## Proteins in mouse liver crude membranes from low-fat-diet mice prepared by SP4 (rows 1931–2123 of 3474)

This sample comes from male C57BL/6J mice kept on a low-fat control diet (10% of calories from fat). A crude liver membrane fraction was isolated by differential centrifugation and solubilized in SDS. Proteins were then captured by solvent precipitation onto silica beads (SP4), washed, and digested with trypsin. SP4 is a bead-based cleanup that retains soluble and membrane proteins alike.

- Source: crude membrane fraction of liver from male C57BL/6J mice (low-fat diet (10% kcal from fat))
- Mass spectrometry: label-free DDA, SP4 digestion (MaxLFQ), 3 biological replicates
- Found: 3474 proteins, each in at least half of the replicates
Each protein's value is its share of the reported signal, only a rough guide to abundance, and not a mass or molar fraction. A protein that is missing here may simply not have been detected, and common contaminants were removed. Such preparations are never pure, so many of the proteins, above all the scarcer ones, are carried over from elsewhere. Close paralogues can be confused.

| Rank | Gene | Accession | Name | Share (ppm) | Seen in | Annotated in |
| --- | --- | --- | --- | --- | --- | --- |
| 1931 | Mrps26 | Q80ZS3 | Small ribosomal subunit protein mS26 | 34 | 3/3 | mitochondrion |
| 1932 | Mrps24 | Q9CQV5 | Small ribosomal subunit protein uS3m | 34 | 3/3 | mitochondrion |
| 1933 | Dpp7 | Q9ET22 | Dipeptidyl peptidase 2 | 34 | 3/3 | lysosome and cytoplasmic vesicle |
| 1934 | Hp1bp3 | Q3TEA8 | Heterochromatin protein 1-binding protein 3 | 34 | 3/3 | nucleus and chromosome |
| 1935 | Apip | Q9WVQ5 | Methylthioribulose-1-phosphate dehydratase | 34 | 3/3 | cytoplasm |
| 1936 | Tsfm | Q9CZR8 | Elongation factor Ts, mitochondrial | 34 | 3/3 | mitochondrion |
| 1937 | Cldn3 | Q9Z0G9 | Claudin-3 | 33 | 3/3 | cell junction and tight junction |
| 1938 | Cavin1 | O54724 | Caveolae-associated protein 1 | 33 | 3/3 | membrane and caveola |
| 1939 | Cisd3 | B1AR13 | CDGSH iron-sulfur domain-containing protein 3, mitochondrial | 33 | 3/3 | mitochondrion |
| 1940 | Slc38a4 | Q8R1S9 | Sodium-coupled neutral amino acid transporter 4 | 33 | 3/3 | cell membrane and cell projection |
| 1941 | Fabp3 | P11404 | Fatty acid-binding protein, heart | 33 | 2/3 | cytoplasm |
| 1942 | Ninj1 | O70131 | Ninjurin-1 | 33 | 3/3 | cell membrane and synaptic cell membrane |
| 1943 | Lsm8 | Q6ZWM4 | U6 snRNA-associated Sm-like protein LSm8 | 33 | 3/3 | nucleus |
| 1944 | Snx12 | O70493 | Sorting nexin-12 | 33 | 3/3 | membrane |
| 1945 | Map2k2 | Q63932 | Dual specificity mitogen-activated protein kinase kinase 2 | 33 | 3/3 | cytoplasm and membrane |
| 1946 | Adck5 | Q80V03 | Uncharacterized aarF domain-containing protein kinase 5 | 33 | 3/3 | membrane |
| 1947 | Myo18a | Q9JMH9 | Unconventional myosin-XVIIIa | 33 | 3/3 | Golgi and cytoplasm |
| 1948 | Cd38 | P56528 | ADP-ribosyl cyclase/cyclic ADP-ribose hydrolase 1 | 33 | 3/3 | membrane |
| 1949 | Csnk1a1 | Q8BK63 | Casein kinase I isoform alpha | 33 | 3/3 | cytoplasm and cytoskeleton |
| 1950 | Ldhb | P16125 | L-lactate dehydrogenase B chain | 33 | 3/3 | cytoplasm and mitochondrion |
| 1951 | Cxadr | P97792 | Coxsackievirus and adenovirus receptor homolog | 33 | 3/3 | cell membrane and basolateral cell membrane |
| 1952 | Mfn2 | Q80U63 | Mitofusin-2 | 33 | 3/3 | mitochondrion |
| 1953 | Chmp4b | Q9D8B3 | Charged multivesicular body protein 4b | 33 | 3/3 | cytoplasm and cytosol |
| 1954 | Tjp1 | P39447 | Tight junction protein 1 | 33 | 3/3 | cell membrane and cell junction |
| 1955 | U2af1 | Q9D883 | Splicing factor U2AF 35 kDa subunit | 33 | 3/3 | nucleus |
| 1956 | Tm9sf2 | P58021 | Transmembrane 9 superfamily member 2 | 33 | 3/3 | endosome membrane and Golgi |
| 1957 | Tmem214 | Q8BM55 | Transmembrane protein 214 | 33 | 3/3 | endoplasmic reticulum |
| 1958 | Ube2k | P61087 | Ubiquitin-conjugating enzyme E2 K | 33 | 3/3 | cytoplasm |
| 1959 | Tmsb4x | P20065 | Thymosin beta-4 | 33 | 3/3 | cytoplasm and cytoskeleton |
| 1960 | Plin4 | O88492 | Perilipin-4 | 33 | 3/3 | cell membrane and cytoplasm |
| 1961 | Chmp1b1 | Q99LU0 | Charged multivesicular body protein 1B1 | 33 | 3/3 | cytoplasm and cytosol |
| 1962 | Slc39a14 | Q75N73 | Metal cation symporter ZIP14 | 33 | 3/3 | cell membrane and apical cell membrane |
| 1963 | Tbl2 | Q9R099 | Transducin beta-like protein 2 | 33 | 3/3 |  |
| 1964 | Ighg2b | P01867 | Immunoglobulin heavy constant gamma 2B | 33 | 3/3 | cell membrane and secreted |
| 1965 | Rbpms2 | Q8VC52 | RNA-binding protein with multiple splicing 2 | 33 | 3/3 | cytoplasm and nucleus |
| 1966 | Ndufaf4 | Q9D1H6 | NADH dehydrogenase [ubiquinone] 1 alpha subcomplex assembly factor 4 | 33 | 3/3 | mitochondrion and membrane |
| 1967 | Mapk1 | P63085 | Mitogen-activated protein kinase 1 | 33 | 3/3 | cytoplasm and cytoskeleton |
| 1968 | Otub1 | Q7TQI3 | Ubiquitin thioesterase OTUB1 | 33 | 3/3 | cytoplasm |
| 1969 | Tmem120a | Q8C1E7 | Transmembrane protein 120A | 33 | 3/3 | cell membrane and nucleus |
| 1970 | Mpdu1 | Q9R0Q9 | Mannose-P-dolichol utilization defect 1 protein | 33 | 3/3 | membrane |
| 1971 | Gnas | P63094 | Guanine nucleotide-binding protein G(s) subunit alpha isoforms short | 33 | 3/3 | cell membrane |
| 1972 | Lum | P51885 | Lumican | 33 | 3/3 | secreted and extracellular space |
| 1973 | Oxa1l | Q8BGA9 | Mitochondrial inner membrane protein OXA1L | 32 | 3/3 | mitochondrion |
| 1974 | Ppp1ca | P62137 | Serine/threonine-protein phosphatase PP1-alpha catalytic subunit | 32 | 3/3 | cytoplasm and nucleus |
| 1975 | Nudc | O35685 | Nuclear migration protein nudC | 32 | 3/3 | cytoplasm and cytoskeleton |
| 1976 | Cops7a | Q9CZ04 | COP9 signalosome complex subunit 7a | 32 | 3/3 | cytoplasm and nucleus |
| 1977 | Capza1 | P47753 | F-actin-capping protein subunit alpha-1 | 32 | 3/3 | cytoplasm and cytoskeleton |
| 1978 | Sf3a1 | Q8K4Z5 | Splicing factor 3A subunit 1 | 32 | 3/3 | nucleus |
| 1979 | Aarsd1 | Q3THG9 | Alanyl-tRNA editing protein Aarsd1 | 32 | 3/3 | cytoplasm |
| 1980 | Cbx3 | P23198 | Chromobox protein homolog 3 | 32 | 3/3 | nucleus |
| 1981 | Urad | Q283N4 | 2-oxo-4-hydroxy-4-carboxy-5-ureidoimidazoline decarboxylase | 32 | 3/3 | peroxisome |
| 1982 | Q8WUR0 | Q8WUR0 | Protein C19orf12 homolog | 32 | 3/3 | mitochondrion and endoplasmic reticulum |
| 1983 | Naa15 | Q80UM3 | N-alpha-acetyltransferase 15, NatA auxiliary subunit | 32 | 3/3 | cytoplasm and nucleus |
| 1984 | Get3 | O54984 | ATPase GET3 | 32 | 3/3 | cytoplasm and endoplasmic reticulum |
| 1985 | Lpin2 | Q99PI5 | Phosphatidate phosphatase LPIN2 | 32 | 3/3 | nucleus and cytoplasm |
| 1986 | Cox20 | Q9D7J4 | Cytochrome c oxidase assembly protein COX20, mitochondrial | 32 | 3/3 | mitochondrion |
| 1987 | Cops3 | O88543 | COP9 signalosome complex subunit 3 | 32 | 3/3 | cytoplasm and nucleus |
| 1988 | U2af2 | P26369 | Splicing factor U2AF 65 kDa subunit | 32 | 3/3 | nucleus |
| 1989 | Gars1 | Q9CZD3 | Glycine--tRNA ligase | 32 | 3/3 | cytoplasm and mitochondrion |
| 1990 | Tbcel | Q8C5W3 | Tubulin-specific chaperone cofactor E-like protein | 32 | 3/3 | cytoplasm and cytoskeleton |
| 1991 | Ufd1 | P70362 | Ubiquitin recognition factor in ER-associated degradation protein 1 | 32 | 3/3 | nucleus and cytoplasm |
| 1992 | Mrps14 | Q9CR88 | Small ribosomal subunit protein uS14m | 32 | 3/3 | mitochondrion |
| 1993 | Pcmt1 | P23506 | Protein-L-isoaspartate(D-aspartate) O-methyltransferase | 31 | 3/3 | cytoplasm and cytosol |
| 1994 | Ctsc | P97821 | Dipeptidyl peptidase 1 | 31 | 3/3 | lysosome |
| 1995 | Mrpl3 | Q99N95 | Large ribosomal subunit protein uL3m | 31 | 3/3 | mitochondrion |
| 1996 | Cpne1 | Q8C166 | Copine-1 | 31 | 3/3 | nucleus and cytoplasm |
| 1997 | Sugct | Q7TNE1 | Succinyl-CoA:glutarate CoA-transferase | 31 | 3/3 | mitochondrion |
| 1998 | Gmps | Q3THK7 | GMP synthase [glutamine-hydrolyzing] | 31 | 3/3 | cytoplasm and cytosol |
| 1999 | Pygm | Q9WUB3 | Glycogen phosphorylase, muscle form | 31 | 3/3 |  |
| 2000 | Mrpl41 | Q9CQN7 | Large ribosomal subunit protein mL41 | 31 | 3/3 | mitochondrion |
| 2001 | Faf2 | Q3TDN2 | FAS-associated factor 2 | 31 | 3/3 | cytoplasm and lipid droplet |
| 2002 | Guk1 | Q64520 | Guanylate kinase | 31 | 3/3 | photoreceptor inner segment and cytoplasm |
| 2003 | Pitrm1 | Q8K411 | Presequence protease, mitochondrial | 31 | 3/3 | mitochondrion |
| 2004 | Stab2 | Q8R4U0 | Stabilin-2 | 31 | 3/3 | cytoplasm and cell membrane |
| 2005 | Abracl | Q4KML4 | Costars family protein ABRACL | 31 | 3/3 |  |
| 2006 | Cttn | Q60598 | Src substrate cortactin | 31 | 3/3 | cytoplasm and cytoskeleton |
| 2007 | Dpm3 | Q9D1Q4 | Dolichol-phosphate mannosyltransferase subunit 3 | 31 | 3/3 | endoplasmic reticulum |
| 2008 | Prkar1a | Q9DBC7 | cAMP-dependent protein kinase type I-alpha regulatory subunit | 31 | 3/3 | cell membrane |
| 2009 | Rdh13 | Q8CEE7 | Retinol dehydrogenase 13 | 31 | 3/3 | mitochondrion |
| 2010 | Slc22a27 | Q76M72 | Solute carrier family 22 member 27 | 31 | 3/3 | cell membrane |
| 2011 | Dnm1l | Q8K1M6 | Dynamin-1-like protein | 31 | 3/3 | cytoplasm and cytosol |
| 2012 | Wbp2 | P97765 | WW domain-binding protein 2 | 31 | 3/3 | cytoplasm and nucleus |
| 2013 | Cops2 | P61202 | COP9 signalosome complex subunit 2 | 31 | 3/3 | cytoplasm and nucleus |
| 2014 | Ruvbl2 | Q9WTM5 | RuvB-like 2 | 31 | 3/3 | nucleus and nucleoplasm |
| 2015 | Lin7a | Q8JZS0 | Protein lin-7 homolog A | 31 | 3/3 | cell membrane and basolateral cell membrane |
| 2016 | Fam210a | Q8BGY7 | Protein FAM210A | 31 | 3/3 | membrane and mitochondrion |
| 2017 | Sdsl | Q8R238 | Serine dehydratase-like | 31 | 3/3 |  |
| 2018 | Eif3m | Q99JX4 | Eukaryotic translation initiation factor 3 subunit M | 31 | 3/3 | cytoplasm |
| 2019 | Rangap1 | P46061 | Ran GTPase-activating protein 1 | 31 | 3/3 | cytoplasm and nucleus |
| 2020 | Acot7 | Q91V12 | Cytosolic acyl coenzyme A thioester hydrolase | 31 | 3/3 | cytoplasm and cytosol |
| 2021 | Dync1i2 | O88487 | Cytoplasmic dynein 1 intermediate chain 2 | 31 | 3/3 | cytoplasm and cytoskeleton |
| 2022 | Tpd52 | Q62393 | Tumor protein D52 | 31 | 3/3 |  |
| 2023 | Rras | P10833 | Ras-related protein R-Ras | 31 | 3/3 | cell membrane |
| 2024 | Atp5if1 | O35143 | ATPase inhibitor, mitochondrial | 30 | 3/3 | mitochondrion |
| 2025 | Puf60 | Q3UEB3 | Poly(U)-binding-splicing factor PUF60 | 30 | 3/3 | nucleus |
| 2026 | Casp3 | P70677 | Caspase-3 | 30 | 3/3 | cytoplasm |
| 2027 | Atp13a1 | Q9EPE9 | Endoplasmic reticulum transmembrane helix translocase | 30 | 3/3 | endoplasmic reticulum |
| 2028 | Ogfod3 | Q9D136 | 2-oxoglutarate and iron-dependent oxygenase domain-containing protein 3 | 30 | 2/3 | membrane |
| 2029 | Srm | Q64674 | Spermidine synthase | 30 | 3/3 |  |
| 2030 | Usp9x | P70398 | Ubiquitin carboxyl-terminal hydrolase 9X | 30 | 3/3 | cytoplasm and cytosol |
| 2031 | Rhog | P84096 | Rho-related GTP-binding protein RhoG | 30 | 3/3 | cell membrane |
| 2032 | Larp1 | Q6ZQ58 | La-related protein 1 | 30 | 3/3 | cytoplasm and cytoplasmic granule |
| 2033 | Timm29 | Q8BGX2 | Mitochondrial import inner membrane translocase subunit Tim29 | 30 | 3/3 | mitochondrion |
| 2034 | Metap2 | O08663 | Methionine aminopeptidase 2 | 30 | 3/3 | cytoplasm |
| 2035 | Phf5a | P83870 | PHD finger-like domain-containing protein 5A | 30 | 3/3 | nucleus |
| 2036 | Skic8 | Q9ERF3 | Superkiller complex protein 8 | 30 | 3/3 | nucleus and cytoplasm |
| 2037 | Pacsin3 | Q99JB8 | Protein kinase C and casein kinase II substrate protein 3 | 30 | 3/3 | cytoplasm and cell membrane |
| 2038 | Pfkm | P47857 | ATP-dependent 6-phosphofructokinase, muscle type | 30 | 3/3 | cytoplasm and cell projection |
| 2039 | Sf3b2 | Q3UJB0 | Splicing factor 3B subunit 2 | 30 | 3/3 | nucleus |
| 2040 | Cdv3 | Q4VAA2 | Protein CDV3 | 30 | 3/3 | cytoplasm |
| 2041 | Bgn | P28653 | Biglycan | 30 | 3/3 | secreted and extracellular space |
| 2042 | Arpc5l | Q9D898 | Actin-related protein 2/3 complex subunit 5-like protein | 30 | 3/3 | cytoplasm and cytoskeleton |
| 2043 | Col18a1 | P39061 | Collagen alpha-1(XVIII) chain | 30 | 3/3 | secreted and extracellular space |
| 2044 | Nqo1 | Q64669 | NAD(P)H dehydrogenase [quinone] 1 | 30 | 3/3 | cytoplasm and cytosol |
| 2045 | Cel | Q64285 | Bile salt-activated lipase | 30 | 3/3 | secreted |
| 2046 | Jup | Q02257 | Junction plakoglobin | 30 | 3/3 | cell junction and adherens junction |
| 2047 | Tm9sf4 | Q8BH24 | Transmembrane 9 superfamily member 4 | 30 | 3/3 | membrane and Golgi |
| 2048 | Stx4 | P70452 | Syntaxin-4 | 30 | 3/3 | cell membrane and cell projection |
| 2049 | H3c1 | P68433 | Histone H3.1 | 30 | 2/3 | nucleus and chromosome |
| 2050 | Ldlr | P35951 | Low-density lipoprotein receptor | 29 | 3/3 | cell membrane and membrane |
| 2051 | Aprt | P08030 | Adenine phosphoribosyltransferase | 29 | 3/3 | cytoplasm |
| 2052 | Fbxo6 | Q9QZN4 | F-box only protein 6 | 29 | 3/3 | cytoplasm |
| 2053 | Col4a2 | P08122 | Collagen alpha-2(IV) chain | 29 | 3/3 | secreted and extracellular space |
| 2054 | Trabd | Q99JY4 | TraB domain-containing protein | 29 | 3/3 |  |
| 2055 | Kif21a | Q9QXL2 | Kinesin-like protein KIF21A | 29 | 3/3 | cytoplasm and cytoskeleton |
| 2056 | Rexo2 | Q9D8S4 | Oligoribonuclease, mitochondrial | 29 | 3/3 | mitochondrion and cytoplasm |
| 2057 | Ddx19a | Q61655 | ATP-dependent RNA helicase DDX19A | 29 | 3/3 | cytoplasm and nucleus |
| 2058 | Tlcd4 | Q8CGF5 | TLC domain-containing protein 4 | 29 | 3/3 | membrane |
| 2059 | Gda | Q9R111 | Guanine deaminase | 29 | 3/3 |  |
| 2060 | Ppil1 | Q9D0W5 | Peptidyl-prolyl cis-trans isomerase-like 1 | 29 | 3/3 | nucleus |
| 2061 | Pafah2 | Q8VDG7 | Platelet-activating factor acetylhydrolase 2, cytoplasmic | 29 | 3/3 | cytoplasm and membrane |
| 2062 | Rnaset2a | C0HKG5 | Ribonuclease T2-A | 29 | 3/3 | secreted and lysosome |
| 2063 | Scamp3 | O35609 | Secretory carrier-associated membrane protein 3 | 29 | 3/3 | membrane |
| 2064 | Mrps18a | Q99N85 | Large ribosomal subunit protein mL66 | 29 | 3/3 | mitochondrion |
| 2065 | Prpf3 | Q922U1 | U4/U6 small nuclear ribonucleoprotein Prp3 | 29 | 3/3 | nucleus |
| 2066 | Cr1l | Q64735 | Complement component receptor 1-like protein | 29 | 3/3 | membrane |
| 2067 | Htra2 | Q9JIY5 | Serine protease HTRA2, mitochondrial | 29 | 3/3 | mitochondrion |
| 2068 | Map2k1 | P31938 | Dual specificity mitogen-activated protein kinase kinase 1 | 29 | 3/3 | cytoplasm and cytoskeleton |
| 2069 | Opa3 | Q505D7 | Optic atrophy 3 protein homolog | 29 | 3/3 | mitochondrion |
| 2070 | Gyg1 | Q9R062 | Glycogenin-1 | 29 | 3/3 | cytoplasm and nucleus |
| 2071 | Gfus | P23591 | GDP-L-fucose synthase | 29 | 3/3 |  |
| 2072 | L3hypdh | Q9CXA2 | Trans-L-3-hydroxyproline dehydratase | 29 | 3/3 |  |
| 2073 | Srp9 | P49962 | Signal recognition particle 9 kDa protein | 29 | 3/3 | cytoplasm |
| 2074 | Ppp6c | Q9CQR6 | Serine/threonine-protein phosphatase 6 catalytic subunit | 29 | 3/3 | mitochondrion and cytoplasm |
| 2075 | Mycbp | Q9EQS3 | c-Myc-binding protein | 29 | 3/3 | cytoplasm and nucleus |
| 2076 | Ctsf | Q9R013 | Cathepsin F | 29 | 3/3 | lysosome |
| 2077 | Pdk2 | Q9JK42 | [Pyruvate dehydrogenase (acetyl-transferring)] kinase isozyme 2, mitochondrial | 29 | 3/3 | mitochondrion |
| 2078 | Lyplal1 | Q3UFF7 | Lysophospholipase-like protein 1 | 28 | 3/3 | cytoplasm and cytosol |
| 2079 | Cdo1 | P60334 | Cysteine dioxygenase type 1 | 28 | 3/3 |  |
| 2080 | Arfgap2 | Q99K28 | ADP-ribosylation factor GTPase-activating protein 2 | 28 | 3/3 | cytoplasm and Golgi |
| 2081 | Rbbp9 | O88851 | Serine hydrolase RBBP9 | 28 | 3/3 |  |
| 2082 | Hmgb2 | P30681 | High mobility group protein B2 | 28 | 3/3 | nucleus and chromosome |
| 2083 | Gch1 | Q05915 | GTP cyclohydrolase 1 | 28 | 3/3 | cytoplasm and nucleus |
| 2084 | Hax1 | O35387 | HCLS1-associated protein X-1 | 28 | 3/3 | mitochondrion and endoplasmic reticulum |
| 2085 | Acot3 | Q9QYR7 | Acyl-coenzyme A thioesterase 3 | 28 | 3/3 | peroxisome |
| 2086 | Sarnp | Q9D1J3 | SAP domain-containing ribonucleoprotein | 28 | 3/3 | nucleus |
| 2087 | Stat3 | P42227 | Signal transducer and activator of transcription 3 | 28 | 3/3 | cytoplasm and nucleus |
| 2088 | Rbpms | Q9WVB0 | RNA-binding protein with multiple splicing | 28 | 3/3 | nucleus and cytoplasm |
| 2089 | Flot2 | Q60634 | Flotillin-2 | 28 | 3/3 | cell membrane and membrane |
| 2090 | Mrps7 | Q80X85 | Small ribosomal subunit protein uS7m | 28 | 3/3 | mitochondrion |
| 2091 | Hnrnpa0 | Q9CX86 | Heterogeneous nuclear ribonucleoprotein A0 | 28 | 3/3 | nucleus |
| 2092 | Srrt | Q99MR6 | Serrate RNA effector molecule homolog | 28 | 3/3 | nucleus and nucleoplasm |
| 2093 | Itih1 | Q61702 | Inter-alpha-trypsin inhibitor heavy chain H1 | 28 | 3/3 | secreted |
| 2094 | Mrpl57 | Q9CQF8 | Large ribosomal subunit protein mL63 | 28 | 3/3 | mitochondrion |
| 2095 | Pafah1b1 | P63005 | Platelet-activating factor acetylhydrolase IB subunit beta | 28 | 3/3 | cytoplasm and cytoskeleton |
| 2096 | Alas1 | Q8VC19 | 5-aminolevulinate synthase, non-specific, mitochondrial | 28 | 3/3 | mitochondrion |
| 2097 | Cuta | Q9CQ89 | Protein CutA | 28 | 3/3 |  |
| 2098 | Cdc37 | Q61081 | Hsp90 co-chaperone Cdc37 | 28 | 3/3 | cytoplasm |
| 2099 | Stau1 | Q9Z108 | Double-stranded RNA-binding protein Staufen homolog 1 | 28 | 3/3 | cytoplasm and rough endoplasmic reticulum |
| 2100 | Dsp | E9Q557 | Desmoplakin | 28 | 3/3 | cell junction and desmosome |
| 2101 | Lpgat1 | Q91YX5 | Acyl-CoA:lysophosphatidylglycerol acyltransferase 1 | 28 | 3/3 | endoplasmic reticulum |
| 2102 | Rigi | Q6Q899 | Antiviral innate immune response receptor RIG-I | 28 | 3/3 | cytoplasm and cell projection |
| 2103 | Pir | Q9D711 | Pirin | 28 | 3/3 | nucleus and cytoplasm |
| 2104 | H3c2 | P84228 | Histone H3.2 | 28 | 2/3 | nucleus and chromosome |
| 2105 | Mtor | Q9JLN9 | Serine/threonine-protein kinase mTOR | 28 | 3/3 | lysosome and endoplasmic reticulum |
| 2106 | Aup1 | P70295 | Lipid droplet-regulating VLDL assembly factor AUP1 | 28 | 3/3 | endoplasmic reticulum and lipid droplet |
| 2107 | Rala | P63321 | Ras-related protein Ral-A | 28 | 3/3 | cell membrane and cleavage furrow |
| 2108 | Isg15 | Q64339 | Ubiquitin-like protein ISG15 | 28 | 3/3 | cytoplasm and secreted |
| 2109 | Odr4 | Q4PJX1 | Protein odr-4 homolog | 28 | 3/3 | membrane |
| 2110 | Slc25a45 | Q8CFJ7 | Solute carrier family 25 member 45 | 28 | 3/3 | mitochondrion |
| 2111 | Proc | P33587 | Vitamin K-dependent protein C | 28 | 3/3 | secreted and Golgi |
| 2112 | Timm23 | Q9WTQ8 | Mitochondrial import inner membrane translocase subunit Tim23 | 28 | 3/3 | mitochondrion |
| 2113 | Psme3 | P61290 | Proteasome activator complex subunit 3 | 28 | 3/3 | nucleus and cytoplasm |
| 2114 | Lyrm4 | Q8K215 | LYR motif-containing protein 4 | 28 | 3/3 | mitochondrion and nucleus |
| 2115 | Usp10 | P52479 | Ubiquitin carboxyl-terminal hydrolase 10 | 28 | 3/3 | cytoplasm and nucleus |
| 2116 | Ero1b | Q8R2E9 | ERO1-like protein beta | 28 | 3/3 | endoplasmic reticulum |
| 2117 | Srp19 | Q9D7A6 | Signal recognition particle 19 kDa protein | 27 | 3/3 | cytoplasm and nucleus |
| 2118 | Nfu1 | Q9QZ23 | NFU1 iron-sulfur cluster scaffold homolog, mitochondrial | 27 | 3/3 | mitochondrion and cytoplasm |
| 2119 | Mat2b | Q99LB6 | Methionine adenosyltransferase 2 subunit beta | 27 | 3/3 |  |
| 2120 | Pdcd4 | Q61823 | Programmed cell death protein 4 | 27 | 3/3 | nucleus and cytoplasm |
| 2121 | Hmgn2 | P09602 | Non-histone chromosomal protein HMG-17 | 27 | 3/3 | nucleus and cytoplasm |
| 2122 | Vps26a | P40336 | Vacuolar protein sorting-associated protein 26A | 27 | 3/3 | cytoplasm and endosome membrane |
| 2123 | Eefsec | Q9JHW4 | Selenocysteine-specific elongation factor | 27 | 3/3 | cytoplasm and nucleus |